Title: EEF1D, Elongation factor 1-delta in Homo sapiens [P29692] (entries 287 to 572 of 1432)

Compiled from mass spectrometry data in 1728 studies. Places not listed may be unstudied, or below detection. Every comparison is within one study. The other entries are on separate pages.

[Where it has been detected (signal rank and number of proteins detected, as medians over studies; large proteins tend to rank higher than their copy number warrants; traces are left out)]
• microglia — no. 230 of 7200 (1 study)
• medulloblastoma tumor — no. 250 of 8300 (1 study)
• activated CD4+ T cells — no. 160 of 3400 (1 study)
• OECM-1 cells — no. 230 of 6700 (1 study)
• Caki-2 cells — no. 130 of 2100 (2 studies, 120 to 130)
• Ramos cells — no. 190 of 4500 (5 studies, 120 to 260)
• umbilical vein endothelial cells — no. 180 of 4100 (6 studies, 100 to 340)
• HEK293T cells — no. 190 of 4700 (50 studies, middle half 120 to 250)
• Huh7 cells (Homo sapiens with Dengue virus) — no. 120 of 1800 (1 study)
• K562 cells — no. 220 of 5900 (23 studies, middle half 120 to 310)
• LN-18 cells — no. 130 of 2300 (1 study)
• SNU-387 cells — no. 220 of 6300 (2 studies, 100 to 350)
• coronary artery smooth muscle cells — no. 170 of 3600 (2 studies, 160 to 180)
• UPMD2 cells — no. 160 of 3200 (1 study)
• MEG-01 cells — no. 240 of 7300 (2 studies, 85 to 400)
• UMRC-2 cells — no. 140 of 2400 (1 study)
• dermal lymphatic endothelial cells — no. 190 of 4600 (1 study)
• Huh7 xenograft tumor (Homo sapiens with Mus musculus) — no. 190 of 4400 (1 study)
• HFFF-TERT fibroblasts — no. 240 of 6900 (2 studies, 230 to 240)
• H226 cells — no. 160 of 3100 (1 study)
• HEK293 cells — no. 210 of 5400 (53 studies, middle half 160 to 370)
• MCF10A cells — no. 170 of 3400 (11 studies, middle half 110 to 250)
• testicular peritubular cells — no. 140 of 2600 (2 studies, 74 to 220)
• SK-N-BE(2) cells — no. 230 of 6600 (2 studies)
• NUGC cells — no. 140 of 2200 (1 study)
• C1R cells — no. 140 of 2200 (1 study)
• synovial fibroblasts — no. 130 of 2200 (3 studies, 85 to 220)
• GAMG cells — no. 240 of 7000 (2 studies, 120 to 360)
• HFFF-TERT fibroblasts (Homo sapiens with Vaccinia virus) — no. 240 of 6900 (2 studies, 230 to 260)
• P12-ICHIKAWA cells — no. 170 of 3300 (1 study)
• bone marrow mesenchymal stem cells — no. 180 of 4000 (3 studies, 140 to 210)
• HepG2 cells — no. 220 of 5800 (21 studies, middle half 180 to 320)
• ARPE-19 cells — no. 240 of 6600 (2 studies, 160 to 310)
• bone marrow mesenchymal stromal cells — no. 200 of 4800 (2 studies, 200 to 210)
• Capan-2 cells — no. 140 of 2400 (3 studies, 110 to 160)
• SK-N-BE(2) cells (Homo sapiens with Human alphaherpesvirus 3) — no. 220 of 5600 (1 study)
• Hs 578T cells — no. 220 of 5600 (2 studies, 100 to 340)
• LM3 cells — no. 210 of 5300 (1 study)
• Ewing sarcoma xenograft tumors (Homo sapiens with Mus musculus) — no. 220 of 5600 (1 study)
• UPMM3 cells — no. 170 of 3200 (1 study)
• LNCaP AI cells — no. 240 of 6700 (1 study)
• BT-474 cells — no. 230 of 5800 (4 studies, 110 to 450)
• CFPAC-1 cells — no. 140 of 2200 (2 studies)
• astrocytes — no. 190 of 4000 (3 studies, 160 to 510)
• DAOY cells — no. 230 of 5900 (2 studies, 160 to 300)
• A375 cells — no. 220 of 5500 (15 studies, middle half 180 to 260)
• SiHa cells (Homo sapiens with Human papillomavirus type 16) — no. 190 of 3900 (1 study)
• myoblasts — no. 150 of 2700 (2 studies, 150 to 160)
• patient-derived glioblastoma cells — no. 190 of 4100 (1 study)
• THP-1 cells (Homo sapiens with Mycobacterium marinum) — no. 170 of 3100 (1 study)
• RPE1 cells — no. 160 of 3000 (6 studies, 130 to 210)
• naive pluripotent stem cells — no. 200 of 4300 (1 study)
• luminal progenitor cells — no. 230 of 5800 (1 study)
• keratinocytes — no. 190 of 4100 (6 studies, 120 to 300)
• UPMM2 cells — no. 170 of 3000 (1 study)
• lung adenocarcinoma — no. 210 of 4800 (2 studies, 200 to 230)
• colon cancer cells — no. 240 of 6100 (1 study)
• melanoma — no. 260 of 7300 (3 studies, 130 to 650)
• HCCLM3 cells — no. 230 of 5800 (1 study)
• HFF-1 cells (Homo sapiens with Monkeypox virus) — no. 170 of 3000 (1 study)
• pancreas — no. 180 of 3600 (6 studies, 150 to 300)
• HT-1080 cells — no. 220 of 5000 (5 studies, 150 to 300)
• glioma stem cells — no. 260 of 7000 (3 studies, 160 to 570)
• endothelial colony forming cells — no. 280 of 8300 (1 study)
• HSB-2 cells — no. 180 of 3300 (1 study)
• SUIT-2.028 cells — no. 130 of 1700 (1 study)
• iPSC-derived cardiac cells — no. 260 of 6800 (1 study)
• cancer-associated fibroblasts — no. 250 of 6700 (2 studies, 100 to 410)
• HEK293T cells (Homo sapiens with Severe acute respiratory syndrome coronavirus 2) — no. 230 of 5200 (1 study)
• ABC-1 cells — no. 180 of 3300 (1 study)
• THP-1 cells — no. 210 of 4400 (20 studies, middle half 150 to 310)
• myotubes — no. 160 of 2500 (3 studies, 100 to 210)
• A673 cells — no. 240 of 5900 (2 studies, 89 to 400)
• WM-266-4 cells — no. 160 of 2500 (1 study)
• induced pluripotent stem cells — no. 260 of 7000 (20 studies, middle half 180 to 500)
• LNCaP cells — no. 220 of 5000 (8 studies, middle half 170 to 390)
• RMG-1 cells — no. 160 of 2500 (1 study)
• prostate cancer organoids — no. 270 of 7100 (1 study)
• ME-1 cells — no. 240 of 5800 (1 study)
• oral squamous cell carcinoma — no. 220 of 4600 (1 study)
• SW48 cells — no. 190 of 3400 (1 study)
• teratoma — no. 190 of 3400 (1 study)
• COR-L24 cells — no. 300 of 8500 (1 study)
• HPNE cells — no. 170 of 2600 (2 studies, 140 to 200)
• BT-20 cells — no. 250 of 6000 (2 studies, 100 to 400)
• pancreatic stellate cells — no. 170 of 2600 (2 studies, 90 to 250)
• Expi293F cells — no. 190 of 3400 (1 study)
• LGG275 astrocytoma cells — no. 240 of 5300 (1 study)
• lung tumor — no. 230 of 4700 (5 studies, 120 to 420)
• SGBS preadipocytes — no. 170 of 2600 (1 study)
• pancreatic islets — no. 220 of 4700 (3 studies, 170 to 270)
• T2 cells — no. 230 of 4700 (1 study)
• SCC-25 cells — no. 190 of 3300 (1 study)
• U937 cells — no. 240 of 5400 (6 studies, 62 to 550)
• Hep3B2.1-7 cells — no. 270 of 6600 (1 study)
• pluripotent stem cell-derived neurons — no. 210 of 4100 (1 study)
• SK-N-BE(2)-C cells — no. 230 of 4700 (1 study)
• BT-549 cells — no. 260 of 5900 (4 studies, 160 to 780)
• iPSC-derived retinal pigment epithelium — no. 290 of 7600 (1 study)
• MDA-MB-231-LM2 cells — no. 250 of 5600 (1 study)
• telencephalic organoids — no. 260 of 5900 (1 study)
• prostate cancer cells — no. 230 of 4500 (4 studies, 62 to 430)
• colon goblet cells — no. 280 of 6800 (1 study)
• gastric tumor tissue — no. 130 of 1500 (1 study)
• HL-60 cells — no. 210 of 3800 (5 studies, 150 to 300)
• skin fibroblasts — no. 210 of 3800 (9 studies, middle half 140 to 280)
• MRC-5 cells — no. 170 of 2400 (2 studies, 110 to 230)
• Caco-2 cells (Homo sapiens with Severe acute respiratory syndrome coronavirus 2) — no. 250 of 5100 (4 studies, 130 to 430)
• fibroblasts — no. 260 of 5700 (6 studies, 130 to 330)
• 2102Ep cells — no. 200 of 3200 (1 study)
• induced regulatory T cells — no. 210 of 3500 (1 study)
• A-498 cells — no. 260 of 5300 (2 studies, 130 to 380)
• kidney organoids — no. 220 of 3800 (2 studies, 210 to 230)
• A549 cells (Homo sapiens with Severe acute respiratory syndrome coronavirus 2) — no. 220 of 4100 (4 studies, 100 to 360)
• fibroblasts (Homo sapiens with Murine respirovirus) — no. 300 of 7300 (1 study)
• Burkitt lymphoma tumor — no. 250 of 4900 (1 study)
• MDA-MB-415 cells — no. 230 of 4000 (1 study)
• mature scar — no. 130 of 1400 (1 study)
• tumor interstitial fluid — no. 130 of 1400 (2 studies, 120 to 140)
• peripheral blood mononuclear cells — no. 280 of 5900 (5 studies, 110 to 520)
• medial ganglionic eminence — no. 99 of 760 (1 study)
• mammary xenograft tumor (Homo sapiens with Mus musculus) — no. 320 of 8100 (1 study)
• melanoma tumor — no. 190 of 2700 (1 study)
• embryo — no. 120 of 1200 (1 study)
• pericytes (Homo sapiens with Human immunodeficiency virus 1 with Severe acute respiratory syndrome coronavirus 2) — no. 290 of 6500 (1 study)
• honeycomb cyst airway — no. 210 of 3500 (1 study)
• B-ALL cells — no. 150 of 1800 (1 study)
• ventricular zone — no. 180 of 2600 (1 study)
• OV81.2 cells — no. 310 of 7200 (1 study)
• pericytes (Homo sapiens with Severe acute respiratory syndrome coronavirus 2) — no. 290 of 6500 (1 study)
• LUHMES cells — no. 250 of 4700 (2 studies, 180 to 320)
• 22Rv1 cells — no. 260 of 5000 (8 studies, middle half 220 to 300)
• iPSC-derived midbrain progenitor cells — no. 300 of 6700 (1 study)
• pancreatic tumor — no. 260 of 5100 (4 studies, 110 to 610)
• pluripotent stem cells — no. 280 of 5600 (1 study)
• AMO-1 cells — no. 230 of 3900 (2 studies, 140 to 320)
• Caco-2 cells — no. 250 of 4500 (7 studies, 63 to 720)
• H1944 cells — no. 190 of 2700 (1 study)
• BE(2)-C cells — no. 270 of 5400 (2 studies, 240 to 310)
• liver metastasis — no. 310 of 7000 (1 study)
• THP-1 macrophages — no. 210 of 3200 (11 studies, middle half 150 to 280)
• MEL202 R625G-DEG cells — no. 330 of 7900 (1 study)
• ovarian carcinoma — no. 250 of 4400 (1 study)
• thymus — no. 210 of 3100 (1 study)
• HPDE cells — no. 190 of 2500 (1 study)
• differentiated neurons — no. 210 of 3200 (1 study)
• NCI-H838 cells — no. 210 of 3100 (1 study)
• colorectal tumor — no. 240 of 4000 (5 studies, 160 to 290)
• embryonic stem cells — no. 320 of 7100 (6 studies, 190 to 350)
• HepAD38 cells — no. 250 of 4400 (1 study)
• dermal fibroblasts — no. 280 of 5300 (10 studies, middle half 180 to 380)
• iPSC-derived podocytes — no. 220 of 3400 (1 study)
• HMy2.C1R cells — no. 340 of 7700 (1 study)
• skin organoid epidermis — no. 330 of 7100 (1 study)
• medulloblastoma — no. 340 of 7700 (2 studies, 240 to 450)
• adipose-derived stem cells — no. 220 of 3100 (1 study)
• iPSC-derived cardiomyocytes — no. 270 of 4600 (8 studies, middle half 200 to 300)
• U1 cells (Homo sapiens with Human immunodeficiency virus 1) — no. 310 of 6400 (1 study)
• glioblastoma — no. 230 of 3400 (8 studies, middle half 190 to 430)
• pancreatic ductal adenocarcinoma xenograft (Homo sapiens with Mus musculus) — no. 210 of 2800 (1 study)
• Calu-3 cells (Homo sapiens with Severe acute respiratory syndrome coronavirus 2) — no. 340 of 7400 (4 studies, 150 to 490)
• umbilical cord blood — no. 180 of 2200 (1 study)
• KBM-7 cells — no. 340 of 7500 (1 study)
• jejunal enterocytes — no. 310 of 6200 (1 study)
• aortic endothelial cells — no. 310 of 6100 (2 studies, 120 to 500)
• bone marrow mesenchymal progenitor cells — no. 240 of 3500 (1 study)
• thyroid gland — no. 250 of 4000 (3 studies, 180 to 280)
• dermal microvascular endothelial cells — no. 330 of 6700 (2 studies, 26 to 630)
• pancreatic cancer cell lines — no. 240 of 3500 (1 study)
• foreskin fibroblasts — no. 220 of 3000 (3 studies, 100 to 240)
• pancreatic duct-like organoids — no. 290 of 5200 (2 studies, 280 to 300)
• MDA-MB-435 cells — no. 180 of 2000 (1 study)
• IMR-90 cells — no. 350 of 7500 (1 study)
• T-REx-293 cells — no. 340 of 7100 (2 studies, 260 to 430)
• HK-2 cells (Homo sapiens with Severe acute respiratory syndrome coronavirus 2) — no. 270 of 4300 (1 study)
• PC-3 and PC-3M cells — no. 210 of 2600 (1 study)
• frontal lobe — no. 220 of 3000 (1 study)
• Calu-3 cells — no. 360 of 7400 (2 studies, 140 to 570)
• HSMM-C3 cells — no. 270 of 4100 (1 study)
• naive T cells — no. 310 of 5400 (1 study)
• bone marrow stromal stem cells — no. 250 of 3700 (1 study)
• SK-N-SH cells (Homo sapiens with Japanese encephalitis virus) — no. 240 of 3200 (1 study)
• MAST109 cells — no. 390 of 8700 (1 study)
• trophectoderm-like cells — no. 390 of 8600 (1 study)
• jejunal mucosa — no. 340 of 6400 (1 study)
• tumor — no. 330 of 6200 (1 study)
• SNU-423 cells — no. 340 of 6600 (1 study)
• pancreatic cancer cells — no. 340 of 6300 (3 studies, 330 to 760)
• neural progenitor cells — no. 270 of 4000 (6 studies, 170 to 400)
• choroid plexus organoids — no. 340 of 6300 (1 study)
• memory T cells — no. 320 of 5500 (1 study)
• BEAS-2B cells — no. 220 of 2500 (3 studies, 68 to 290)
• SK-HEP-1 cells — no. 260 of 3600 (1 study)
• KMS-34 cells — no. 300 of 4700 (1 study)
• esophageal epithelium — no. 220 of 2500 (1 study)
• SK-N-SH cells (Homo sapiens with West Nile virus) — no. 250 of 3200 (1 study)
• T-ALL cells — no. 200 of 2100 (1 study)
• RH36 cells — no. 290 of 4300 (1 study)
• skin dermal-epidermal junction — no. 130 of 920 (1 study)
• CHLA-266 cells — no. 230 of 2700 (1 study)
• lung alveoli — no. 180 of 1700 (1 study)
• SiHa cells — no. 170 of 1400 (1 study)
• menstrual blood-derived mesenchymal stem cells — no. 160 of 1300 (1 study)
• MNT-1 cells — no. 340 of 5800 (2 studies, 290 to 380)
• monocyte-derived macrophages — no. 280 of 3900 (10 studies, middle half 260 to 390)
• TIG-3 cells — no. 360 of 6700 (1 study)
• NALM-6 cells — no. 400 of 8100 (1 study)
• SNU-C5 cells (Homo sapiens with Escherichia coli) — no. 430 of 9100 (1 study)
• reticulocytes — no. 150 of 1200 (1 study)
• SH-SY5Y cells — no. 380 of 7100 (16 studies, middle half 290 to 440)
• naive B cells — no. 260 of 3300 (2 studies, 180 to 330)
• breast tumor — no. 260 of 3200 (9 studies, middle half 160 to 300)
• brain organoids (Homo sapiens with Oropouche virus) — no. 330 of 5200 (1 study)
• cardiac organoids — no. 330 of 5200 (2 studies, 320 to 340)
• MOLT-4 cells — no. 340 of 5600 (2 studies, 200 to 480)
• Tig120 fibroblasts — no. 270 of 3500 (1 study)
• esophagus — no. 240 of 2800 (6 studies, 130 to 1200)
• dorsal subventricular zone — no. 130 of 770 (1 study)
• TEX cells — no. 380 of 6800 (1 study)
• stratum corneum — no. 270 of 3500 (1 study)
• SNU-C5 cells — no. 410 of 8000 (1 study)
• epithelium overlying fibroblastic foci — no. 230 of 2500 (1 study)
• anterior lens capsule — no. 340 of 5500 (1 study)
• CD34+ hematopoietic stem/progenitor cells — no. 390 of 7000 (1 study)
• Mast97 cells — no. 440 of 8700 (1 study)
• colorectal adenoma — no. 340 of 5200 (2 studies)
• induced hepatocytes — no. 360 of 5900 (1 study)
• monocyte-derived dendritic cells — no. 220 of 2100 (1 study)
• iPSC-derived astrocytes (Homo sapiens with JC polyomavirus) — no. 410 of 7600 (1 study)
• glioblastoma tumor — no. 260 of 3100 (1 study)
• midbrain organoids — no. 310 of 4400 (2 studies, 290 to 330)
• brown adipocytes — no. 260 of 3100 (1 study)
• induced neurons — no. 360 of 5900 (5 studies, 270 to 380)
• LM2 cells — no. 410 of 7400 (1 study)
• maternal-fetal contact region — no. 160 of 1200 (1 study)
• aortic smooth muscle cells — no. 340 of 5300 (1 study)
• lateral ganglionic eminence — no. 130 of 770 (1 study)
• epidermal keratinocytes — no. 260 of 2900 (3 studies, 130 to 1000)
• low-density neutrophils — no. 270 of 3200 (1 study)
• Hs68 cells — no. 160 of 1200 (1 study)
• acute myeloid leukemia cells — no. 320 of 4300 (1 study)
• peripheral blood leukemia cells — no. 360 of 5600 (3 studies, 330 to 460)
• osteoblasts — no. 410 of 7100 (1 study)
• stem cell-derived cerebral organoids — no. 360 of 5600 (1 study)
• HD-MB03 cells — no. 320 of 4300 (2 studies, 310 to 340)
• leukemic stem/progenitor cells — no. 440 of 7800 (1 study)
• RC-K8 cells — no. 440 of 7800 (1 study)
• rectal cancer — no. 310 of 4000 (1 study)
• primary hepatocytes — no. 350 of 4900 (3 studies, 340 to 610)
• HCC38 cells — no. 150 of 960 (1 study)
• cytotrophoblast progenitor cells — no. 270 of 2900 (1 study)
• NLF cells — no. 300 of 3600 (1 study)
• tonsil — no. 300 of 3600 (2 studies, 240 to 360)
• SK-N-SH cells (Homo sapiens with Severe acute respiratory syndrome coronavirus 2) — no. 340 of 4600 (1 study)
• peripheral blood leukocytes — no. 320 of 4100 (1 study)
• embryoid bodies — no. 430 of 7200 (1 study)
• CuFi-5 cells — no. 310 of 3700 (1 study)
• iPSC-derived midbrain dopaminergic neurons — no. 420 of 6800 (2 studies, 260 to 580)
• ileum — no. 300 of 3500 (1 study)
• SK-N-SH cells — no. 290 of 3300 (1 study)
• hepatocyte-like cells — no. 290 of 3300 (1 study)
• NCI-H292 cells — no. 230 of 2000 (1 study)
• buccal epithelial cells — no. 110 of 440 (1 study)
• iPSC-derived cardiomyocyte differentiation culture — no. 340 of 4400 (1 study)
• lung — no. 290 of 3100 (11 studies, middle half 180 to 430)
• H292 cells — no. 220 of 1700 (1 study)
• CD3+ T cells — no. 290 of 3100 (1 study)
• KCNR cells — no. 490 of 8700 (1 study)
• OCI-Ly1 cells — no. 470 of 7900 (1 study)
• A549 cells (Homo sapiens with Human adenovirus C serotype 5) — no. 400 of 5600 (1 study)
• astrocytes (Homo sapiens with Severe acute respiratory syndrome coronavirus 2) — no. 400 of 5600 (1 study)
• fibroblastic foci — no. 240 of 2000 (2 studies, 170 to 300)
• K029A cells — no. 430 of 6600 (1 study)
• patient-derived tumoroids — no. 430 of 6600 (1 study)
• iPSC-derived macrophages — no. 360 of 4500 (4 studies, 230 to 3200)
• ReN-derived astrocytes — no. 260 of 2300 (1 study)
• mobilized peripheral blood CD34+ cells — no. 490 of 8300 (1 study)
• 293T cells — no. 390 of 5400 (2 studies, 240 to 550)
• UM-UC-3 cells — no. 350 of 4100 (2 studies, 81 to 610)
• 786-O cells — no. 240 of 1900 (2 studies, 73 to 400)
• neuroblastoma cells — no. 210 of 1600 (3 studies, 90 to 220)
• cancer cell lines — no. 450 of 6900 (2 studies, 360 to 540)
• OCI-AML2 cells — no. 400 of 5200 (2 studies, 130 to 660)
• CD8+ CAR-T cells — no. 440 of 6400 (1 study)
• colorectal cancer organoids — no. 380 of 4600 (4 studies, 96 to 600)
• diffuse intrinsic pontine glioma cells — no. 280 of 2600 (1 study)